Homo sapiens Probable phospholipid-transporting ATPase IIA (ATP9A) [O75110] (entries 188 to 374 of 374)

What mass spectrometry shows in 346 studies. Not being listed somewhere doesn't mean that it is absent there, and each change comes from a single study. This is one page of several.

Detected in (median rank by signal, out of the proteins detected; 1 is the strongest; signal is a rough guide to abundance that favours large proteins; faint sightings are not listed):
• HUVEC; #4900 of 8900 (2 studies, 4100 to 5800)
• 2-cell embryo; #4100 of 6100 (1 study)
• lentoid bodies; #4900 of 8700 (1 study)
• skin tumor; #4300 of 6500 (1 study)
• metastatic pancreatic ductal adenocarcinoma tumor; #4400 of 7000 (1 study)
• MEL202 R625G-DEG cells; #4700 of 7900 (1 study)
• neural progenitor cells; #4300 of 6500 (2 studies, 3900 to 4800)
• gastric cancer cell lines; #4600 of 7500 (1 study)
• cancer-associated fibroblasts; #4400 of 6700 (2 studies)
• HFFF2 cells; #4400 of 6700 (1 study)
• ovarian tumor; #4900 of 8100 (2 studies, 4600 to 5200)
• tumor; #4300 of 6200 (1 study)
• cardiac endothelial cells; #5000 of 8400 (1 study)
• MDA-MB-468 cells; #4500 of 6700 (3 studies, 2500 to 4700)
• SNU-423 cells; #4500 of 6600 (1 study)
• cholangiocytes; #4800 of 7500 (1 study)
• HEK293 cells; #4800 of 7500 (9 studies, middle half 3300 to 5500)
• iPSC-derived retinal pigment epithelium; #4800 of 7600 (1 study)
• HFFF-TERT fibroblasts (Homo sapiens with human cytomegalovirus); #4800 of 7300 (1 study)
• SW1990 cells; #4800 of 7000 (1 study)
• HAP1 cells; #4800 of 7200 (7 studies, 1800 to 5400)
• HEK293T cells; #5300 of 8700 (4 studies, 3600 to 6700)
• TIG-3 cells; #4700 of 6700 (1 study)
• IMR-90 cells; #4900 of 7500 (1 study)
• 293T cells; #5000 of 7600 (1 study)
• glioma stem cells; #5300 of 8500 (2 studies, 4200 to 6500)
• 293T cells (Homo sapiens with Severe acute respiratory syndrome coronavirus 2); #5100 of 7600 (1 study)
• WM239A cells; #5000 of 7100 (1 study)
• HepG2 cells; #5400 of 8200 (3 studies, 3300 to 6600)
• head and neck squamous cell carcinoma tumor; #5800 of 9200 (1 study)
• NCI-H2030 cells; #5400 of 7900 (1 study)
• A375 cells; #5600 of 8600 (2 studies, 5400 to 5900)
• neural stem cells; #5600 of 8400 (2 studies, 4200 to 6900)
• Merkel cell carcinoma xenograft tumor (Homo sapiens with Mus musculus); #6300 of 11000 (1 study)
• LS1034 cells; #5400 of 7900 (1 study)
• SK-MEL-28 cells; #6400 of 11000 (1 study)
• trophectoderm-like cells; #5800 of 8600 (1 study)
• foreskin fibroblasts; #5900 of 9000 (1 study)
• HCT116 cells; #6000 of 9000 (3 studies, 4200 to 6300)
• SW1463 cells; #6000 of 8600 (1 study)
• T-REx-293 cells; #6100 of 8900 (1 study)
• iPSC-derived macrophages; #6300 of 9100 (1 study)
• embryoid bodies; #6600 of 9500 (1 study)

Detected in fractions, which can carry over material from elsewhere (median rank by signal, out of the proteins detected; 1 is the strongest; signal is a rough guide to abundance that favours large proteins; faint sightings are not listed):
• metastatic melanoma tissue, extracellular vesicles; #190 of 6000 (1 study)
• seminal plasma, extracellular vesicles; #270 of 2200 (1 study)
• lung adenocarcinoma cell lines, membranes; #310 of 2200 (1 study)
• angular gyrus, sarkosyl-insoluble fraction; #640 of 7500 (1 study)
• cerebral cortex, synaptoneurosomes; #550 of 5400 (1 study)
• brain white matter, myelin; #720 of 4600 (1 study)
• adipocytes, mitochondria; #530 of 2000 (1 study)
• neuroblastoma xenograft, plasma membrane; #810 of 4300 (1 study)
• SK-BR-3 cells, membranes; #650 of 2500 (1 study)
• amniotic fluid, extracellular vesicles; #780 of 3400 (1 study)
• white matter, extracellular vesicles; #860 of 3500 (1 study)
• A549 cells, late endosomes (Homo sapiens with Influenza A virus); #1300 of 7200 (1 study)
• spinal cord, synaptoneurosomes; #1300 of 5500 (1 study)
• cerebral cortex, microvessels; #1500 of 6100 (1 study)
• A549 cells, early endosomes (Homo sapiens with Influenza A virus); #1900 of 7400 (1 study)
• glioblastoma cells, mitochondria-associated membranes; #2100 of 7500 (1 study)

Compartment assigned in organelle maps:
• Golgi apparatus, including endosome and lysosome; HCC827 cells, MCF7 cells, NCI-H322 cells, U251 cells
• plasma membrane; U2OS cells, A549 cells

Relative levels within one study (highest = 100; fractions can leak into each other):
• pleura cancer cell lines 100, central nervous system cancer cell lines 71, pancreas cancer cell lines 67, thyroid cancer cells 65, down to biliary tract cancer cell lines 21
• HCC1419 cells 100, MCF7 cells 75, BT-20 cells 75, MDA-MB-157 cells 67, down to T47D cells 33
• SK-MEL-1 cells 100, SH-4 cells 55, RPMI-7951 cells 40, SK-MEL-3 cells 31, down to G-361 cells 15
• TT cells 100, COR-L24 cells 54, KYSE-270 cells 30, SU.86.86 cells 16
• SK-BR-3 cells membranes 100, Caco-2 cells membranes 71, PNT2 cells membranes 22
• MCF7 cells 100, NCI-H2030 cells 30, A431 cells 18, NCI-H1975 cells 17, down to SK-MEL-147 cells 11
• HPAC cells 100, AsPC-1 cells 95, SW1990 cells 24, PANC-1 cells 9, down to Panc 10.05 cells 1
• GIN31 cells membranes 100, GIN8 cells membranes 35
• fractions of HEK293T cells: REEP5-positive ER membrane vesicles 100, microsomes 46, whole 16

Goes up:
• 6 Gy irradiation (48 h) vs untreated, in PBRM1 knockout cells, in human 1BR3-hTERT immortalized fibroblasts: 1.7× (n=2)
• 22Rv1 prostate cancer cells vs benign RWPE-1 cells, both in MEM, in human 22Rv1 prostate cancer cells vs human RWPE-1 benign prostate epithelial cells: 1.7× (n=3)
• BRAF-inhibitor-resistant A375R vs parental A375, both DMSO-treated, in BRAF-inhibitor-resistant human A375R melanoma cells selected with PLX4032 vs human A375 melanoma cells: 1.8× (n=4)
• doxycycline-induced EWSR1-FLI1 knockdown vs untreated, in human A673 Ewing sarcoma cells with doxycycline-inducible EWSR1-FLI1 shRNA: 2.7× (n=3)
• osteogenic induction for 14 days vs growth medium (day 0), mock control cells, in human ASC/TERT1 adipose-derived mesenchymal stem cells carrying an empty vector: 2.2× (n=3)
• day 70 vs day 0 of differentiation, in human cerebral organoids derived from stem cells: 1.7× (n=4)
• day 120 vs day 0 of differentiation, in human cerebral organoids derived from stem cells: 1.6× (n=4)
• cortical organoids (IDMA medium) vs undifferentiated iPSCs, in 10-week cortical organoids differentiated from human induced pluripotent stem cells vs human induced pluripotent stem cells (UCLiOO017-A-1 line): quantified only in IDMA organoid (n=3)
• cortical organoids (BrainPhys medium) vs undifferentiated iPSCs, in 10-week cortical organoids differentiated from human induced pluripotent stem cells vs human induced pluripotent stem cells (UCLiOO017-A-1 line): quantified only in BrainPhys organoid (n=3)
• 14 days of differentiation (PBS) vs undifferentiated, in human neural stem cells differentiated in culture for 14 days vs human neural stem cells in culture: 3.5× (n=3)
• rosiglitazone vs solvent control, in adipocytes differentiated in culture from stromal vascular fraction cells of human subcutaneous adipose tissue: 2.5× (n=7)
• embryoid body differentiation vs undifferentiated stem cells, in embryoid bodies differentiated from human H9 embryonic stem cells vs human H9 embryonic stem cells: 1.4× (n=3)
• neoplastic parenchyma vs histologically healthy acinar parenchyma, in microdissected parenchymal regions of pancreas from pancreatic ductal adenocarcinoma patients: 2.2× (n=9)
• chronic heat stress 39 °C for 4 days vs 37 °C, wild type, in human HEK293T cells: 2.2× (n=3)
• chronic heat stress 39 °C for 4 days vs 37 °C, Hsp90α knockout, in human HEK293T cells: 2.3× (n=3)
• chronic heat stress 39 °C for 4 days vs 37 °C, Hsp90β knockout, in human HEK293T cells: 2.3× (n=3)
• induced hepatocytes vs iPSCs, both control, in induced hepatocytes differentiated from human iPSCs in culture vs human induced pluripotent stem cells: 3.2× (n=5)
• Ngn2-induced neurons (18 days) vs hiPSCs, in human hiPSC-derived Ngn2-induced neurons vs human hiPSCs: 26× (n=2)
• day 1 vs day 0 of neuronal differentiation, in H9 human embryonic stem cells differentiating into induced neurons by NGN2 induction: 1.4× (n=2)
• day 4 vs day 0 of neuronal differentiation, in H9 human embryonic stem cells differentiating into induced neurons by NGN2 induction: 3.8× (n=2)
• day 6 vs day 0 of neuronal differentiation, in H9 human embryonic stem cells differentiating into induced neurons by NGN2 induction: 6.9× (n=2)
• day 8 vs day 0 of neuronal differentiation, in H9 human embryonic stem cells differentiating into induced neurons by NGN2 induction: 8.6× (n=2); this study has 2 more such comparisons
• day 15 vs day 9 of differentiation, in human iPSC-derived NGN2-induced glial-free excitatory neurons (igNeurons) differentiated from iPSCs: 1.6× (n=3)
• day 7 of neuronal induction vs undifferentiated iPSCs, in human iPSC-derived cells carrying doxycycline-inducible NGN2, cultured feeder-free: 20× (n=3)
• day 14 of neuronal induction vs undifferentiated iPSCs, in human iPSC-derived cells carrying doxycycline-inducible NGN2, cultured feeder-free: 35× (n=3)
• day 60 vs day 5 of maturation, cTnC D65A mutant, in human iPSC-derived cardiomyocytes: 5.4× (n=3)
• day 10 of neuronal differentiation vs undifferentiated iPSCs, in human KOLF2.1J iPSCs differentiated into neurons in culture: 2.9× (n=5)
• day 14 of neuronal differentiation vs undifferentiated iPSCs, in human KOLF2.1J iPSCs differentiated into neurons in culture: 4.7× (n=5)
• day 21 of neuronal differentiation vs undifferentiated iPSCs, in human KOLF2.1J iPSCs differentiated into neurons in culture: 7.5× (n=5)
• day 28 of neuronal differentiation vs undifferentiated iPSCs, in human KOLF2.1J iPSCs differentiated into neurons in culture: 7.1× (n=5)
• day 7 of differentiation vs day 0 iPSCs, in human Ff-I01 iPSCs differentiated into hepatocyte-like cells in 2D culture: 2× (n=3)
• day 9 of differentiation vs day 0 iPSCs, in human Ff-I01 iPSCs differentiated into hepatocyte-like cells in 2D culture: 3.8× (n=3)
• day 11 of differentiation vs day 0 iPSCs, in human Ff-I01 iPSCs differentiated into hepatocyte-like cells in 2D culture: 4.5× (n=3)
• day 13 of differentiation vs day 0 iPSCs, in human Ff-I01 iPSCs differentiated into hepatocyte-like cells in 2D culture: 7.1× (n=3); this study has 2 more such comparisons
• apical-out suspension culture vs Matrigel culture, both in differentiation medium for 6 days, in human jejunal enteroids derived from adult stem cells: 5.6× (n=4)
• pitavastatin (24 h) vs DMSO, in BRAF-inhibitor resistant cells, in human K029A melanoma cells: 1.8× (n=3)
• chromophobe renal cell carcinoma tumour vs adjacent healthy kidney tissue, in adjacent non-tumour kidney tissue from patients with chromophobe renal cell carcinoma: quantified only in chRCC tumour (n=10)
• 10 nM R1881 vs ethanol vehicle, in human LNCaP cells grown in charcoal-stripped serum medium: 1.7× (n=3)
• compound T (48 h) vs DMSO, in human LNCaP cells: 1.6× (n=3)
• day 15 of differentiation vs day 0, wild type, in human LUHMES cells differentiated towards neurons in culture: quantified only in WT day 15 (n=3)
• TGF-β1 (10 days) vs untreated, in human MCF10A cells: 1.3× (n=2)
• long-term estrogen deprivation vs parental regular medium, in human MCF7 breast cancer cells: 1.8× (n=3)
• differentiation time point 10 vs time point 1, in human iPSC-derived patterned motor neurons: 4.5× (n=2)
• RMC-7977 (168 h) vs DMSO, in human PANC-1 pancreatic cancer cells: 2.5× (n=3)
• sotorasib (3 days) vs DMSO, in human pancreatic ductal adenocarcinoma cells: 2.4× (n=3)
• 500 nM brequinar (7 days) vs DMSO, in human PaTu-8902 pancreatic cancer cells: 1.5× (n=3)
• 5 uM brequinar (24 h) vs DMSO, in human PaTu-8988T pancreatic cancer cells: 1.5× (n=3)
• PC3 prostate cancer cells vs benign RWPE-1 cells, both in MEM, in human PC3 prostate cancer cells vs human RWPE-1 benign prostate epithelial cells: 3.8× (n=3)
• miR-143 mimic vs scrambled control miRNA, in primary human retinal endothelial cells: 2.6× (n=4)
• differentiated vs undifferentiated, wild type, in human SH-SY5Y neuroblastoma cells: 2.9× (n=3)
• FT671 vs DMSO, undifferentiated, in human SH-SY5Y neuroblastoma cells: quantified only in Undiff FT671 (n=3)
• retinoic acid in 10% FBS for 6 days vs undifferentiated, in human SH-SY5Y neuroblastoma cells: 2.3× (n=3)
• retinoic acid in 3% FBS for 6 days vs undifferentiated, in human SH-SY5Y neuroblastoma cells: 2.9× (n=3)
• retinoic acid then retinoic acid plus TPA in 3% FBS for 6 days vs undifferentiated, in human SH-SY5Y neuroblastoma cells: 1.8× (n=3)
• differentiation for 10 days vs undifferentiated, wild type, in human SH-SY5Y neuroblastoma cells: 3.1× (n=3)
• day 90 vs day 60, in intact dorsal forebrain-enriched telencephalic organoids grown from human H9 embryonic stem cells: 1.4× (n=3)
• 2% DMSO vs N2B27 medium without DMSO, in human naive pluripotent stem cells differentiated in 2D culture toward trophectoderm: 1.8×
• CPSF6 knockdown vs non-silencing control, both at 39 °C, in human U-2 OS osteosarcoma cells: quantified only in CPSF6 KD 39 °C (n=4)
• aging vs control, in human WI-38 fibroblast cells: 2×

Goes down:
• CR-1-31-B (10 nM, 36 h) vs DMSO, in human A375 melanoma cells: quantified only in A375 DMSO (n=4)
• adrenocortical tumour vs normal adrenal tissue, in adrenal gland tissue from children: 1.6× (n=32)
• SARS-CoV-2 infection vs mock, in primary human brain astrocytes cultured from healthy cortical tissue: 1.5× (n=3)
• HIV-1 and SARS-CoV-2 co-infection vs mock, in primary human brain astrocytes cultured from healthy cortical tissue: 1.5× (n=3)
• ancestral SARS-CoV-2 (7 days) vs UV-inactivated ancestral virus, in human Calu-3 lung adenocarcinoma cells: 1.6× (n=3)
• ancestral SARS-CoV-2 (7 days) vs not infected, in human Calu-3 lung adenocarcinoma cells: 1.4× (n=3)
• alpha variant SARS-CoV-2 (7 days) vs not infected, in human Calu-3 lung adenocarcinoma cells: 1.5× (n=3)
• covalent PIN1 inhibitor CL41 vs DMSO, in cultured human cells: 1.3× (n=2)
• doxycycline-induced anti-PRSS35 shRNA vs anti-PRSS35 shRNA without doxycycline (DMSO), in extracellular matrix purified from cultured human dermal fibroblasts with inducible shRNA, treated with sorbitol: 1.7× (n=3)
• 5 µM FRB44 vs untreated, in patient-derived GNS166 glioma stem cells cultured as adherent neural stem cell cultures: 1.8× (n=4)
• 5 µM FRB56 vs untreated, in patient-derived GNS166 glioma stem cells cultured as adherent neural stem cell cultures: 1.9× (n=4)
• COX6B1 knockout vs wild type, in human HEK293 cells: 1.6× (n=3)
• hypoxia (1% O2, 1 week) vs normoxia (21% O2), in human HEK293 wild-type cells: 1.5× (n=3)
• MARCHF6 knockout vs non-targeting control, in human HEK293T cells: 1.6× (n=3)
• iPSC 201B7 vs parental dermal fibroblasts, in human induced pluripotent stem cells 201B7 vs human dermal fibroblasts HDF1388 in culture: 8.9× (n=3)
• chronic BRAF-inhibitor resistant vs parental, both DMSO-treated, in human K029A melanoma cells: 2.4× (n=3)
• pitavastatin plus GGPP vs pitavastatin alone, in BRAF-inhibitor resistant cells, in human K029A melanoma cells: 1.3× (n=3)
• CL1-5 cell line vs CL1-0 cell line, in membrane proteins from human lung adenocarcinoma cell lines: 4.8× (n=3)
• squamous cell carcinoma vs adenocarcinoma, in early-stage non-small cell lung cancer tumours: 1.4× (n=32)
• large cell neuroendocrine carcinoma vs adenocarcinoma, in early-stage non-small cell lung cancer tumours: 1.3× (n=10)
• tamoxifen-resistant (TAMR) vs parental, both serum-starved and unstimulated, in human MCF7 breast cancer cells: 1.5× (n=3)
• ALKAL2 (24 h) vs untreated, in human NB1 neuroblastoma cells: 1.3× (n=2)
• radioresistant OE33R vs parental radiosensitive OE33P, in human OE33 oesophageal adenocarcinoma cells: 2.2× (n=4)
• JNJ-64619178 plus indisulam (96 h) vs DMSO, in human PSN1 pancreatic cancer cells: 1.5× (n=8)
• temozolomide for 21 days vs untreated, in human U251 glioblastoma cells under continuous temozolomide treatment: 1.7× (n=5)
• 32 °C vs 37 °C in CPSF6 knockdown cells, in human U-2 OS osteosarcoma cells: quantified only in CPSF6 KD 37 °C (n=4)
• TBXT-inhibiting DARPin D4 vs control DARPin E3_5, both with non-targeting sgRNA, in human UM-Chor1 chordoma cells expressing Cas9: 2.2× (n=3)
• TBXT-inhibiting DARPin D4 vs control DARPin E3_5, both with IGFBP3 knockout, in human UM-Chor1 chordoma cells expressing Cas9: 2.4× (n=3)

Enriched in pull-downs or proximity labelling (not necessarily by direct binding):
• HA-SARS-CoV-2 NSP6 pull-down vs control pull-down, in anti-HA pull-downs from human A549 cells expressing HA-tagged viral proteins: 8.7× (n=4)
• x-alk-IAA probe with UV vs DMSO vehicle, in neutravidin pull-downs of clicked probe-labeled proteins from human epithelial cancer cells: quantified only in x-alk-IAA UV (n=4)
• x-alk-IAA probe with UV vs without UV, in neutravidin pull-downs of clicked probe-labeled proteins from human epithelial cancer cells: 2.5× (n=4)
• Kir2.1 wild-type BioID vs transmembrane control BioID, in BirA*-FLAG bait BioID streptavidin pull-downs from human Flp-In T-REx 293 cells: quantified only in Kir2.1 WT (n=3)
• Kir2.1 Δ314-315 mutant BioID vs transmembrane control BioID, in BirA*-FLAG bait BioID streptavidin pull-downs from human Flp-In T-REx 293 cells: quantified only in Kir2.1 mutant (n=3)
• APEX2-ULK1 vs APEX2 alone, both with non-targeting siRNA, in APEX2 proximity-labelling streptavidin pull-downs from human HEK293 Flp-In T-REx cells: quantified only in APEX2-ULK1, control siRNA (n=3)
• TurboID-TMEM192 vs cytosolic TurboID-NES, both after starvation and replenishment, in streptavidin pull-downs of biotinylated proteins from human Flp-In T-REx 293 cells expressing TurboID fusions: quantified only in TMEM192 replenished (n=3)
• FAM134B BiCAP pull-down vs control vector pull-down, both with Torin 1, in anti-GFP BiCAP pull-downs from human HEK293T cells co-expressing V1 and V2 constructs: quantified only in FAM134B Torin (n=3)
• SFB-FAM134B pull-down vs SFB-empty pull-down, both with non-targeting siRNA, in pull-downs of SFB-tagged proteins from human HEK293T cells: quantified only in FAM134B NT (n=3)
• with hydroxylamine vs without hydroxylamine, in acyl-biotin exchange pull-downs from human HEK293T cells: quantified only in with hydroxylamine (n=2)
• GFP-TSPN6 pull-down vs GFP alone, in anti-GFP pull-downs from human MCF-7 cells overexpressing GFP-tagged proteins vs anti-GFP pull-downs from human MCF-7 cells overexpressing GFP: quantified only in GFP-TSPN6 (n=4)
• galectin-9 IP vs isotype IgG IP, in anti-galectin-9 immunoprecipitates from human monocyte-derived dendritic cells vs anti-IgG isotype control immunoprecipitates from human monocyte-derived dendritic cells: quantified only in Gal9 IP (n=3)
• IFNAR1-TurboID vs Lyn11-GFP-TurboID, no IFN-α2, in streptavidin pull-downs of biotinylated proteins from human MRC-5/hTERT lung fibroblasts expressing TurboID fusions: 12× (n=2)
• IFNAR1-TurboID vs Lyn11-GFP-TurboID, both with IFN-α2 for 60 min, in streptavidin pull-downs of biotinylated proteins from human MRC-5/hTERT lung fibroblasts expressing TurboID fusions: 6.5× (n=3)
• GFP-FAM134B pull-down vs GFP alone, in anti-GFP pull-downs from human U2OS cells: quantified only in FAM134B DMSO (n=3)
• Rab27a-APEX2 pull-down vs NES-APEX2 pull-down, in streptavidin pull-downs of biotinylated proteins from human umbilical vein endothelial cells (HUVEC): 4.2× (n=3)
• Rab3b-APEX2 pull-down vs NES-APEX2 pull-down, in streptavidin pull-downs of biotinylated proteins from human umbilical vein endothelial cells (HUVEC): 5.8× (n=3)

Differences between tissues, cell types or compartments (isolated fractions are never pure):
• late vs early endosomes, infected without amphotericin B, in Homo sapiens A549 cells: 1.7× higher (n=3)
• primary adipocytes vs stromal vascular fraction, in Homo sapiens: 1.7× higher (n=7)
• density fraction 4 (endo-lysosomal-enriched EVs) vs fraction 1 (plasma membrane-enriched EVs), in extracellular vesicles isolated by density gradient from postmortem brain tissue of individuals with Alzheimer's disease: 1.9× higher (n=8)
• milk fat globule membrane fraction vs intact milk fat globules, in washed milk fat globules from human breast milk: 7× higher (n=12)
• non-vesicular fraction vs small EVs, in conditioned medium of human DiFi colorectal cancer cells grown in a 3D hollow-fiber bioreactor: quantified only in Small EVs (n=4)
• nuclear vs cytoplasmic fraction, mock-infected, in Homo sapiens foreskin fibroblasts: 2.7× higher (n=3)
• hepatic stellate cells vs hepatocytes, in Homo sapiens: quantified only in Stellate cells (n=3)
• hSYN1::dTomato+ neurons vs SOX2::EGFP+ progenitors at day 40, in Homo sapiens: 1.9× higher (n=3)
• hSYN1::dTomato+ neurons vs SOX2::EGFP+ progenitors at day 60, in Homo sapiens: 1.5× higher (n=3)
• hSYN1::dTomato+ neurons vs SOX2::EGFP+ progenitors at day 90, in Homo sapiens: 1.5× higher (n=3)
• hSYN1::dTomato+ neurons vs SOX2::EGFP+ progenitors at day 120, in Homo sapiens: 1.6× higher (n=3)
• islets vs exocrine tissue, non-pregnant, in Homo sapiens: 6.5× higher (n=6)

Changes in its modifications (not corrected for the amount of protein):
• K48 ubiquitination (GlyGly-Lys) (O75110): SARS-CoV-2 infection (24 h) vs mock, in human A549-ACE2 cells: 6.3× higher (n=4)